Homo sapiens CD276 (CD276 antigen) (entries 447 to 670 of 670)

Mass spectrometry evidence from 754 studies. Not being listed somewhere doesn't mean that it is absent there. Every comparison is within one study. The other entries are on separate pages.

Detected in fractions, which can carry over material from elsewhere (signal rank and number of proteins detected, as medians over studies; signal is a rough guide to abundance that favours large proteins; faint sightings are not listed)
  IMR-90 cells, soluble fraction | rank 1000 of 7100 (1 study)
  HEK293T cells, lysosomes | rank 630 of 2600 (1 study)
  glioblastoma cells, mitochondria-associated membranes | rank 1100 of 7500 (1 study)
  ascites, extracellular vesicles | rank 710 of 2900 (1 study)
  LS1034 cells, culture medium | rank 990 of 5700 (1 study)
  DOK cells, migrasomes | rank 620 of 2300 (1 study)
  virions (Human betaherpesvirus 5 with Homo sapiens) | rank 700 of 2800 (1 study)
  neuroblastoma xenograft, plasma membrane | rank 880 of 4300 (1 study)
  pancreatic cancer cell lines, cell surface | rank 830 of 3600 (1 study)
  PANC-1 cells, extracellular vesicles | rank 720 of 2500 (1 study)
  engineered vascular tissue, soluble extract | rank 1300 of 8100 (1 study)
  RS4;11 cells, cell surface | rank 750 of 2600 (1 study)
  myoblasts, membranes | rank 800 of 3000 (1 study)
  HEK293F cells, microsomes | rank 880 of 3500 (1 study)
  HAP1 cells, mitochondria | rank 790 of 2700 (1 study)
  SH-SY5Y cells, plasma membrane | rank 1000 of 4600 (1 study)
  Expi293F cells, extracellular vesicles | rank 830 of 2900 (1 study)
  PNT2 cells, membranes | rank 860 of 3000 (1 study)
  NBL-S cells, plasma membrane | rank 1200 of 4800 (1 study)
  foreskin fibroblasts, cytoplasm | rank 1400 of 5900 (1 study)
  metastatic melanoma tissue, extracellular vesicles | rank 1400 of 6000 (1 study)
  SW480 cells, culture medium | rank 1400 of 5100 (1 study)
  HEK293F cells, cytoplasm | rank 1400 of 5700 (1 study)

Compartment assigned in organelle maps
  plasma membrane | U2OS cells, Flp-In 293 cells, MRC-5 cells, fibroblasts, HFFF2 cells, HCC827 cells, NCI-H322 cells, U251 cells, liver, HEK293 cells, SGBS adipocytes, SGBS preadipocytes, iNeurons

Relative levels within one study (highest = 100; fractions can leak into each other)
  autonomic ganglia cancer cell lines 100, endometrium cancer cell lines 89, central nervous system cancer cell lines 88, soft tissue cancer cell lines 80, down to haematopoietic and lymphoid cancer cell lines 12
  HBMEC/ciB cells plasma membrane 100, hCMEC/D3 cells plasma membrane 61, HBMEC/ciB cells crude membranes 57, hCMEC/D3 cells crude membranes 32
  fractions of HEK293 cells: plasma membrane 100, crude membranes 21, whole 3, cytosol 1
  SUM149PT cells 100, MDA-MB-157 cells 99, MCF7 cells 92, HCC38 cells 88, down to HCC1419 cells 48
  SUM185PE cells 100, HCC1937 cells 94, HCC2157 cells 52, HCC1599 cells 49, down to MDA-MB-453 cells 33
  foreskin fibroblasts 100, embryoid bodies 49, induced pluripotent stem cells 41
  EBV B lymphoblastoid cells cell surface 100, RS4;11 cells cell surface 55
  G-361 cells 100, RPMI-7951 cells 55, SH-4 cells 47, A375 cells 37, down to SK-MEL-3 cells 19
  RCH-ACV cells 100, 697 cells 89, CCRF-SB cells 58, COG-LL-317 cells 23, down to CCRF-HSB-2 cells 2
  SU.86.86 cells 100, KYSE-270 cells 65, TT cells 58, COR-L24 cells 25
  foreskin fibroblasts 100, embryonic stem cells 15
  PNT2 cells membranes 100, Caco-2 cells membranes 51
  fractions of trophectoderm stem cells: extracellular vesicles 100, nanovesicles 7, whole 5
  CAL-33 cells 100, SK-N-AS cells 70, HEK293T cells 41, Jurkat cells 22
  stromal vascular fraction 100, white adipose tissue 62, adipocytes 30
  HuH-6 cells 100, SNU-387 cells 84, Huh7 cells 71, Hep3B cells 34, down to HLF cells 2
  MCF7 cells 100, LPS141 cells 100, SK-MEL-147 cells 87, A431 cells 76, down to BLM cells 21
  Huh-6 cells 100, SNU-387 cells 83, Huh7 cells 71, Hep3B cells 34, down to HLF cells 2
  NCI-H1437 cells culture medium 100, NCI-H1975 cells culture medium 19, NCI-H23 cells culture medium 10
  NBL-S cells 100, NLF cells 47, SH-SY5Y cells 43
  fractions of neural stem cells: nucleus 100, whole 51, cytosol 42
  fractions of MDA-MB-231 cells: large extracellular vesicles 100, motile vesicles 68, blebbisomes 51, small extracellular vesicles 39

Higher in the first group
  6 Gy irradiation (48 h) vs untreated, in PBRM1 knockout cells — human 1BR3-hTERT immortalized fibroblasts — 1.9-fold (n=2)
  gemcitabine plus JNK-IN-8 vs gemcitabine alone — human A375 melanoma cells — 1.6-fold (n=3)
  DZNep vs vehicle, SARS-CoV infected — human A549-ACE2 cells — 1.6-fold (n=4)
  doxycycline-induced EWSR1-FLI1 knockdown vs untreated — human A673 Ewing sarcoma cells with doxycycline-inducible EWSR1-FLI1 shRNA — 1.9-fold (n=3)
  development group (neonates and infants) vs children and adults — brain microvessels isolated from post-mortem human cortex — 4.2-fold (n=10)
  day 25 vs day 0 of differentiation — human cerebral organoids derived from stem cells — 1.3-fold (n=4)
  doxycycline-induced EWSR1-FLI1 knockdown vs untreated — human CHLA-10 Ewing sarcoma cells with doxycycline-inducible EWSR1-FLI1 shRNA — 1.5-fold (n=3)
  STM METTL3 inhibitor vs DMSO — cultured human cells — 1.5-fold (n=4)
  doxycycline-induced EWSR1-FLI1 knockdown vs untreated — human EW-1 Ewing sarcoma cells with doxycycline-inducible EWSR1-FLI1 shRNA — 2-fold (n=3)
  doxycycline-induced EWSR1-FLI1 knockdown vs untreated — human EW-22 Ewing sarcoma cells with doxycycline-inducible EWSR1-FLI1 shRNA — 1.9-fold (n=3)
  doxycycline-induced EWSR1-FLI1 knockdown vs untreated — human EW-7 Ewing sarcoma cells with doxycycline-inducible EWSR1-FLI1 shRNA — 3.6-fold (n=3)
  HSV-1 infection 48 h vs 0 h — human gingival fibroblasts cultured in vitro — 1.6-fold (n=3)
  YRDC knockdown vs control knockdown, both in high threonine medium — human GSC456 glioblastoma stem cells — 1.5-fold (n=4)
  indisulam (24 h) vs DMSO — human HCT116 cells — 1.6-fold (n=6)
  formalin fixation vs fresh-frozen, 120 min heat incubation — human HEK293 cells — quantified only in fixed 120 min (n=4)
  MRPS27 knockout vs wild type — human HEK293 cells — 1.7-fold (n=4)
  TSPAN2 overexpression vs CD63 overexpression — extracellular vesicles from human HEK-293T cells — 1.5-fold (n=3)
  cPDS vs untreated — human HEK293T cells — 1.5-fold (n=5)
  HCMV infection (48 h) vs mock, in wild-type cells — human HFF-1 foreskin fibroblasts — 1.7-fold (n=4)
  RSL3 vs vehicle (DMSO) — human HT-1080 fibrosarcoma cells — 1.6-fold (n=3)
  day 6 vs day 0 of neuronal differentiation — H9 human embryonic stem cells differentiating into induced neurons by NGN2 induction — 1.3-fold (n=2)
  day 8 vs day 0 of neuronal differentiation — H9 human embryonic stem cells differentiating into induced neurons by NGN2 induction — 1.6-fold (n=2)
  day 10 vs day 0 of neuronal differentiation — H9 human embryonic stem cells differentiating into induced neurons by NGN2 induction — 1.9-fold (n=2)
  day 12 vs day 0 of neuronal differentiation — H9 human embryonic stem cells differentiating into induced neurons by NGN2 induction — 1.8-fold (n=2)
  9 days of differentiation vs undifferentiated iPSCs — human iPSC-derived NGN2-induced glial-free excitatory neurons (igNeurons) differentiated from iPSCs — 3.1-fold (n=3)
  day 40 neurons vs undifferentiated iPSCs — human iPSC-derived NGN2-induced glial-free excitatory neurons (igNeurons) differentiated from iPSCs — 2.3-fold (n=3)
  day 7 of neuronal induction vs undifferentiated iPSCs — human iPSC-derived cells carrying doxycycline-inducible NGN2, cultured feeder-free — 1.7-fold (n=3)
  day 14 of neuronal induction vs undifferentiated iPSCs — human iPSC-derived cells carrying doxycycline-inducible NGN2, cultured feeder-free — 2-fold (n=3)
  TNFα and IL-1β stimulation (14 days) vs unstimulated — small extracellular vesicles from the supernatant of human iPSC-derived astrocytes — 1.9-fold (n=5)
  day 7 of neuronal differentiation vs undifferentiated iPSCs — human KOLF2.1J iPSCs differentiated into neurons in culture — 2.3-fold (n=5)
  day 10 of neuronal differentiation vs undifferentiated iPSCs — human KOLF2.1J iPSCs differentiated into neurons in culture — 2.2-fold (n=5)
  day 14 of neuronal differentiation vs undifferentiated iPSCs — human KOLF2.1J iPSCs differentiated into neurons in culture — 2.3-fold (n=5)
  day 21 of neuronal differentiation vs undifferentiated iPSCs — human KOLF2.1J iPSCs differentiated into neurons in culture — 2.4-fold (n=5)
  day 28 of neuronal differentiation vs undifferentiated iPSCs — human KOLF2.1J iPSCs differentiated into neurons in culture — 1.9-fold (n=5)
  day 11 of differentiation vs day 0 iPSCs — human Ff-I01 iPSCs differentiated into hepatocyte-like cells in 2D culture — 1.5-fold (n=3)
  day 13 of differentiation vs day 0 iPSCs — human Ff-I01 iPSCs differentiated into hepatocyte-like cells in 2D culture — 2-fold (n=3)
  day 17 of differentiation vs day 0 iPSCs — human Ff-I01 iPSCs differentiated into hepatocyte-like cells in 2D culture — 2.2-fold (n=2)
  erdafitinib-resistant vs parental — human JMSU1 bladder cancer cells — 1.9-fold (n=3)
  pitavastatin (24 h) vs DMSO, in BRAF-inhibitor resistant cells — human K029A melanoma cells — 1.4-fold (n=3)
  differentiation day 3 (72 h) vs proliferating myoblasts (day -1) — immortalized human KM155C25 skeletal muscle satellite cells — 1.4-fold (n=3)
  differentiation day 4 (96 h) vs proliferating myoblasts (day -1) — immortalized human KM155C25 skeletal muscle satellite cells — 1.7-fold (n=3)
  MALAT1 knockdown vs negative control — human LM3 hepatocellular carcinoma cells — 1.8-fold (n=3)
  day 15 of differentiation vs day 0, wild type — human LUHMES cells differentiated towards neurons in culture — 6.3-fold (n=3)
  M2a vs M1 polarization, both in 2D culture — human macrophages cultured on type I collagen — 8.8-fold (n=2)
  doxycycline-induced expanded PABPN1 (Ala16) vs vehicle — cytosolic fraction of human MB135 myoblasts with inducible PABPN1 Ala16 — 2.8-fold (n=3)
  palbociclib (7 days) vs DMSO — serum-free culture medium of human MDA-MB-231 breast cancer cells — 1.5-fold (n=3)
  formalin-fixed paraffin-embedded vs fresh frozen preservation — WHO grade I meningioma tumour tissue from patients — 1.9-fold (n=8)
  doxycycline-induced EWSR1-FLI1 knockdown vs untreated — human MHH-ES-1 Ewing sarcoma cells with doxycycline-inducible EWSR1-FLI1 shRNA — 2.1-fold (n=3)
  PMA vs untreated — human MO3.13 oligodendroglial cell line — 1.7-fold (n=3)
  interleukin-4 (M2a polarisation) vs M-CSF-only control — surface proteins of human monocyte-derived macrophages differentiated in culture from CD14+ blood monocytes — 2.4-fold (n=2)
  IGF1 supplementation vs none, day 3 of differentiation — primary human myotubes differentiated in culture from skeletal muscle myoblasts in serum-free medium — 1.7-fold (n=4)
  IGF1 supplementation vs none, day 5 of differentiation — primary human myotubes differentiated in culture from skeletal muscle myoblasts in serum-free medium — 1.9-fold (n=4)
  IGF1 supplementation vs none, day 7 of differentiation — primary human myotubes differentiated in culture from skeletal muscle myoblasts in serum-free medium — 1.9-fold (n=4)
  IGF1 supplementation vs none, day 8 of differentiation — primary human myotubes differentiated in culture from skeletal muscle myoblasts in serum-free medium — 2.1-fold (n=4); this study has 3 more such comparisons
  day 21 neural stem cells vs day 0 iPSCs — 3D neural stem cell spheroids derived from human SBAD2 iPSCs by neural induction vs human SBAD2 induced pluripotent stem cells — quantified only in D21 control (n=5)
  RMC-7977 (168 h) vs DMSO — human PANC-1 pancreatic cancer cells — 1.9-fold (n=3)
  500 nM brequinar (7 days) vs DMSO — human PaTu-8902 pancreatic cancer cells — 1.5-fold (n=3)
  5 uM brequinar (24 h) vs DMSO — human PaTu-8988T pancreatic cancer cells — 1.4-fold (n=3)
  doxycycline-induced EWSR1-FLI1 knockdown vs untreated — human RD-ES Ewing sarcoma cells with doxycycline-inducible EWSR1-FLI1 shRNA — 1.7-fold (n=3)
  48 h after enzymatic dissociation vs undissociated monolayer — human induced pluripotent stem cell-derived retinal pigment epithelium monolayers — 1.3-fold (n=3)
  differentiated vs undifferentiated, wild type — human SH-SY5Y neuroblastoma cells — 1.6-fold (n=3)
  retinoic acid in 10% FBS for 6 days vs undifferentiated — human SH-SY5Y neuroblastoma cells — 4.9-fold (n=3)
  retinoic acid then retinoic acid plus TPA in 10% FBS for 6 days vs undifferentiated — human SH-SY5Y neuroblastoma cells — 3.8-fold (n=3)
  retinoic acid in 3% FBS for 6 days vs undifferentiated — human SH-SY5Y neuroblastoma cells — 2.4-fold (n=3)
  retinoic acid then retinoic acid plus TPA in 3% FBS for 6 days vs undifferentiated — human SH-SY5Y neuroblastoma cells — 2.6-fold (n=3)
  differentiation for 10 days vs undifferentiated, wild type — human SH-SY5Y neuroblastoma cells — 2.6-fold (n=3)
  doxycycline-induced EWSR1-FLI1 knockdown vs untreated — human SK-ES-1 Ewing sarcoma cells with doxycycline-inducible EWSR1-FLI1 shRNA — 1.7-fold (n=3)
  CDS2 knockout vs control sgRNA — human SK-MEL-2 melanoma cells — 2-fold (n=4)
  8 days vs 0 min of differentiation — human pluripotent stem cells differentiating into cerebral organoids — 1.5-fold (n=4)
  MZ1-resistant vs parental — human SUM159 breast cancer cells — 2.3-fold (n=4)
  40 nM bis-HTE-dd-cGAMP for 18 h vs untreated — human THP-1 monocytic cells — 3.4-fold (n=4)
  PMA-differentiated M0 macrophages vs undifferentiated THP-1 monocytes — PMA-differentiated human THP-1 macrophages vs human THP-1 cells — 4.2-fold (n=3)
  laminar shear stress vs static — human umbilical vein endothelial cells (HUVEC) cultured under flow or static conditions — 1.7-fold (n=4)
  laminar vs oscillatory shear stress — human umbilical vein endothelial cells (HUVEC) cultured under flow or static conditions — 2-fold (n=4)

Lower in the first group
  CR-1-31-B (10 nM, 36 h) vs DMSO — human A375 melanoma cells — 1.5-fold (n=4)
  PRDX6 knockdown vs control siRNA — human A549 lung carcinoma cells — quantified only in Control (n=3)
  nsp15 H235A EndoU mutant vs wild-type SARS-CoV-2 (72 h) — human stem cell-derived lung alveolar type II epithelial cells — 1.8-fold (n=3)
  nsp15 K290A EndoU mutant vs wild-type SARS-CoV-2 (72 h) — human stem cell-derived lung alveolar type II epithelial cells — 2.3-fold (n=3)
  term vs second trimester gestation — extracellular vesicles isolated from human amniotic fluid — 3.4-fold (n=6)
  COVID-19 patients vs healthy controls — high-abundance-protein-depleted serum from adult humans — 1.4-fold (n=7)
  day 120 vs day 0 of differentiation — human cerebral organoids derived from stem cells — 1.3-fold (n=4)
  cortical organoids (IDMA medium) vs undifferentiated iPSCs — 10-week cortical organoids differentiated from human induced pluripotent stem cells vs human induced pluripotent stem cells (UCLiOO017-A-1 line) — 1.7-fold (n=3)
  HNF4A DNA-binding domain deletion vs wild type, at day 16 — immature hepatocytes (day 16 of differentiation) derived from human embryonic stem cells — 2.7-fold (n=4)
  vaccinia virus infection (18 h) vs mock — human HFFF-TERT fibroblasts, cell-surface glycoprotein enrichment — 1.3-fold (n=2)
  iPSC 201B7 vs parental dermal fibroblasts — human induced pluripotent stem cells 201B7 vs human dermal fibroblasts HDF1388 in culture — 2.9-fold (n=3)
  lesional vs non-lesional skin of psoriasis patients — laser-microdissected inner epidermis (excluding stratum corneum) of human skin biopsies — 1.8-fold (n=8)
  day 60 vs day 5 of maturation, cTnC D65A mutant — human iPSC-derived cardiomyocytes — quantified only in D65A day 5 (n=3)
  IFNγ plus LPS (48 h) vs untreated — macrophages differentiated from human induced pluripotent stem cells — 2.9-fold (n=3)
  IFNγ plus LPS vs IL-4 (48 h) — macrophages differentiated from human induced pluripotent stem cells — 2.7-fold (n=3)
  1000 nM PTN vs untreated — human iPSC-derived microglia-like cells — 1.7-fold (n=4)
  day 4 of differentiation vs day 0 iPSCs — human Ff-I01 iPSCs differentiated into hepatocyte-like cells in 2D culture — 2.1-fold (n=2)
  basal-out suspension culture vs Matrigel culture, both in differentiation medium for 6 days — human jejunal enteroids derived from adult stem cells — 3.5-fold (n=4)
  apical-out suspension culture vs Matrigel culture, both in differentiation medium for 6 days — human jejunal enteroids derived from adult stem cells — 3.7-fold (n=4)
  chronic BRAF-inhibitor resistant vs parental, both DMSO-treated — human K029A melanoma cells — 1.5-fold (n=3)
  hepatocellular carcinoma vs intrahepatic cholangiocarcinoma on normal liver — fresh-frozen tumour tissue from patients with liver or bile duct cancers — 4.1-fold (n=6)
  lymphocyte-rich hepatocellular carcinoma vs adjacent normal tissue — formalin-fixed paraffin-embedded liver tissue from patients with hepatocellular carcinoma — 2.1-fold (n=13)
  CL1-5 cell line vs CL1-0 cell line — membrane proteins from human lung adenocarcinoma cell lines — 2.3-fold (n=3)
  tamoxifen-resistant (TAMR) vs parental, both serum-starved and unstimulated — human MCF7 breast cancer cells — 1.6-fold (n=3)
  tamoxifen-resistant (TAMR) cells with 4-hydroxytamoxifen vs parental cells in normal medium — human MCF7 breast cancer cells — 2-fold (n=3)
  TR-57 (150 nM, 48 h) vs DMSO vehicle — human MDA-MB-231 triple-negative breast cancer cells — 1.8-fold (n=11)
  100 nM crenolanib vs DMSO control — extracellular vesicles secreted by human MOLM-14 acute myeloid leukemia cells — 2.1-fold (n=3)
  10 nM crenolanib plus 50 nM HPI-1 vs DMSO control — extracellular vesicles secreted by human MOLM-14 acute myeloid leukemia cells — 1.6-fold (n=3)
  interferon gamma (M1 polarisation) vs M-CSF-only control — surface proteins of human monocyte-derived macrophages differentiated in culture from CD14+ blood monocytes — 3.7-fold (n=2)
  baicalein vs control, both stimulated with TGF-β1 — human MRC-5 lung fibroblast cells — 1.5-fold (n=3)
  day 59 duct-like organoids vs day 13 pancreatic progenitors — pancreatic cells differentiated in vitro from human embryonic stem cell line HUES8 — 3-fold (n=3)
  enlarged cells vs contact-inhibited cells, both in palbociclib for 6 days — human RPE1 cells arrested in G1 with palbociclib — 1.4-fold (n=3)
  10 µM TCBPS vs DMSO (8 days) — in vitro differentiated human SGBS adipocytes — 1.5-fold (n=4)
  periprosthetic joint infection vs non-infectious arthroplasty failure — sonicate fluid from arthroplasty components removed at revision surgery from people — 3.3-fold (n=24)
  temozolomide for 6 days vs untreated — human U251 glioblastoma cells under continuous temozolomide treatment — 1.6-fold (n=5)
  32 °C vs 37 °C in CPSF6 knockdown cells — human U-2 OS osteosarcoma cells — 1.6-fold (n=4)
  TBXT-inhibiting DARPin D4 vs control DARPin E3_5, both with non-targeting sgRNA — human UM-Chor1 chordoma cells expressing Cas9 — 2-fold (n=3)
  CKD stage 5 vs healthy controls — urine of adult people — 2.4-fold (n=6)
  CKD stage 5 vs CKD stage 1 — urine of adult people — 3.1-fold (n=9)

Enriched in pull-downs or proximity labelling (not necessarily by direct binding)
  wild-type KRAS PhastID pull-down vs no-bait control — PhastID proximity-labeling streptavidin pull-downs from human A549 cells — quantified only in KRAS WT bait (n=3)
  KRAS G12C PhastID pull-down vs no-bait control — PhastID proximity-labeling streptavidin pull-downs from human A549 cells — quantified only in KRAS G12C bait (n=3)
  KRAS G12D PhastID pull-down vs no-bait control — PhastID proximity-labeling streptavidin pull-downs from human A549 cells — quantified only in KRAS G12D bait (n=3)
  KRAS G12V PhastID pull-down vs no-bait control — PhastID proximity-labeling streptavidin pull-downs from human A549 cells — quantified only in KRAS G12V bait (n=3)
  CD9-TurboID vs cytosolic TurboID, 240 min biotin — streptavidin pull-downs of biotinylated proteins from CD9-knockout human A549 lung epithelial cells — quantified only in CD9 uninfected 240 min (n=3)
  anti-PD-L1 proximity biotinylation pull-down vs IgG1 isotype control — streptavidin pull-downs of surface proximity-biotinylated proteins from human BLM melanoma cells — 6-fold (n=3)
  MyrPalm-BirA* with biotin vs non-targeted BirA* — streptavidin pull-downs from sucrose-gradient fractions of human cells expressing MyrPalm-BirA* vs streptavidin pull-downs from sucrose-gradient fractions of human cells expressing BirA* — quantified only in MyrPalm plus biotin (n=2)
  2E7 antibody pull-down vs control IgG pull-down, both with in situ crosslinking — antibody pull-downs from live cultured human cells — quantified only in 2E7 crosslinked (n=2)
  furan-biotin BF with NBS oxidation vs DMSO only — avidin pull-downs from cultured human epithelial cells surface-labelled on ice — quantified only in BF + NBS (n=3)
  TurboID-CFTR WT pull-down vs non-transfected cells — streptavidin pull-downs of biotinylated proteins from human HEK293 cells — quantified only in TurboID-CFTR WT (n=4)
  hydroxylamine-treated (S-palmitoylated protein enrichment) vs no hydroxylamine control — acyl-biotin exchange streptavidin pull-downs from human HEK293 cells — 13-fold (n=4)
  GlcNAz labeling vs no GlcNAz — GlcNAz click-chemistry pull-downs from human HEK293T cells — 9.7-fold (n=3)
  biotinylated glycoproteins vs non-biotinylated background, parental cells — cell surface of human 293T cells — 6400-fold (n=4)
  biotinylated glycoproteins vs non-biotinylated background, TECPR2 mutant cells — cell surface of human 293T cells — 2200-fold (n=4)
  YnPal probe vs palmitic acid control — NeutrAvidin pull-downs of clicked lipid-probe-labelled proteins from human HEK293T cells — quantified only in YnPal wild type (n=2)
  alk-16 labelling vs DMSO, both hydroxylamine eluted — click chemistry streptavidin pull-downs (hydroxylamine eluted) from human HEK293T cells — quantified only in alk-16 (n=3)
  FLAG-USP19 pull-down vs FLAG-MXRA8 pull-down — anti-FLAG pull-downs from human HEK293T cells — 2.7-fold (n=4)
  surface-biotinylated capture vs control capture, hypoxia — streptavidin pull-downs from patient-derived glioblastoma culture U3017MG — 250-fold (n=3)
  endocytosed biotinylated capture vs control capture, hypoxia — streptavidin pull-downs from patient-derived glioblastoma culture U3017MG — 31-fold (n=3)
  basolateral biotinylated pull-down vs non-biotinylated background — NeutrAvidin pull-downs from polarized human T84 cell monolayers on transwell inserts — 16-fold (n=4)

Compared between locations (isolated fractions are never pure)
  adipocyte-fraction EVs vs stromal vascular fraction EVs — Homo sapiens extracellular vesicles — 4.4-fold lower (n=11)
  primary adipocytes vs stromal vascular fraction — Homo sapiens — 3.4-fold lower (n=7)
  P1 subpopulation vs unfractionated bulk sEVs — Homo sapiens cardiac progenitor cells extracellular vesicles — 2.3-fold higher (n=4)
  isolated cerebral vessels vs bulk cortical tissue — cortical brain tissue of healthy adult humans — 3.7-fold higher (n=4)
  cultured fibroblasts vs cultured keratinocytes — Homo sapiens — 3.3-fold higher (n=5)
  exomeres vs extracellular vesicle pellet, 2D culture — conditioned medium of human DiFi colorectal cancer cells — quantified only in EV pellet 2D (n=3)
  supermeres vs extracellular vesicle pellet, 2D culture — conditioned medium of human DiFi colorectal cancer cells — quantified only in EV pellet 2D (n=3)
  non-vesicular fraction vs small EVs — conditioned medium of human DiFi colorectal cancer cells grown in a 3D hollow-fiber bioreactor — quantified only in Small EVs (n=4)
  embryonic stem cells vs foreskin fibroblasts — Homo sapiens — 5.4-fold lower (n=3)
  fibroblasts vs iPSCs — Homo sapiens — 2.5-fold higher (n=3)
  foreskin fibroblasts vs H9 embryonic stem cells — Homo sapiens — 1.4-fold higher (n=3)
  nuclear vs cytoplasmic fraction, mock-infected — Homo sapiens foreskin fibroblasts — 6.8-fold lower (n=3)
  plasma membrane vs crude membrane in HBMEC/ciB cells — Homo sapiens HBMEC/ciB cells — 1.7-fold higher (n=3)
  HBMEC/ciB vs hCMEC/D3 plasma membrane — Homo sapiens plasma membrane — 1.6-fold higher (n=3)
  plasma membrane vs crude membrane in hCMEC/D3 cells — Homo sapiens hCMEC/D3 cells — 1.8-fold higher (n=3)
  immortalized HCMEC/D3 cells vs primary HBMVEC — Homo sapiens — 3.8-fold lower (n=3)
  plasma membrane vs whole cell lysate — Homo sapiens HEK293 cells — 23-fold higher (n=3)
  microsomes vs cell lysate — human HEK293T cells expressing cleavable epitope-tagged SEC61b — 1.5-fold higher (n=3)
  hepatic stellate cells vs hepatocytes — Homo sapiens — 4.6-fold higher (n=3)
  HepG2 cells vs PH5CH hepatocytes — Homo sapiens — 1.6-fold lower (n=3)
  HT-29 cells vs iPSCs — Homo sapiens — 1.6-fold lower (n=3)
  hiPS cells vs HEK293 cells, both carrying inducible KRAB-dCas9 — Homo sapiens — 2.6-fold higher (n=3)
  neurites vs somata, wild-type ZNF804A — Homo sapiens iPSC-derived cortical neurons — 3.1-fold higher (n=5)
  MoVes vs small EVs — extracellular vesicles from human MDA-MB-231 breast cancer cells — 1.8-fold higher (n=3)
  nucleus vs whole cell input — human neural stem cells — 1.6-fold higher (n=4)
  nucleus vs cytosol — human neural stem cells — 2.3-fold higher (n=4)
  stroma vs tumor epithelium — Homo sapiens — 2.7-fold higher (n=15)
  SCC-25 cells vs HSC-6 cells — Homo sapiens — 1.6-fold higher (n=3)
  subacromial bursa vs supraspinatus tendon — Homo sapiens — 2.2-fold lower (n=7)
  small extracellular vesicles vs cell lysate — human SW480 colorectal cancer cells — quantified only in SW480 sEV (n=3)
  large extracellular vesicles vs cell lysate — human SW480 colorectal cancer cells — quantified only in SW480 lEV (n=3)
  small membrane-bound remnants vs cell lysate — human SW480 colorectal cancer cells — quantified only in SW480 sMB-R (n=3)
  small extracellular vesicles vs cell lysate — human SW620 colorectal cancer cells — quantified only in SW620 sEV (n=3)
  large extracellular vesicles vs cell lysate — human SW620 colorectal cancer cells — quantified only in SW620 lEV (n=3)
  small membrane-bound remnants vs cell lysate — human SW620 colorectal cancer cells — quantified only in SW620 sMB-R (n=3)
  extracellular vesicles vs whole cell lysate — Homo sapiens trophectoderm stem cells — 21-fold higher (n=6)
  whole adipose tissue vs stromal vascular fraction — Homo sapiens — 1.6-fold lower (n=7)

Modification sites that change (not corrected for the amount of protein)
  S523 phosphorylation (Q5ZPR3): 10% serum (10 min) vs untreated — human cardiac myocytes (HCM) in culture — 2.4-fold lower (n=4)
  S525 phosphorylation (Q5ZPR3): CT45 siRNA vs control siRNA, carboplatin — human 59M ovarian cancer cells — 6.6-fold higher (n=4)
  S525 phosphorylation (Q5ZPR3): MRTX1257 (72 h) vs DMSO — human NCI-H358 lung cancer cells — 1.6-fold lower (n=4)
  S525 phosphorylation (Q5ZPR3): 14H SGK inhibitor vs DMSO, both with IGF1 — human HEK293 cells — 1.9-fold higher (n=3)
  S525 phosphorylation (Q5ZPR3): vvDD-IL2 vaccinia virus infection vs mock — human PANC-1 pancreatic carcinoma cells — 1.5-fold higher (n=4)
  S525 phosphorylation (Q5ZPR3): USP7 inhibitor (2 h) vs untreated — human retinal pigment epithelial cells — 1.8-fold higher (n=3)
  S525 phosphorylation (Q5ZPR3): USP7 inhibitor (4 h) vs untreated — human retinal pigment epithelial cells — 1.7-fold higher (n=2)
  S525 phosphorylation (Q5ZPR3): okadaic acid vs untreated — human retinal pigment epithelial cells — 1.4-fold higher (n=3)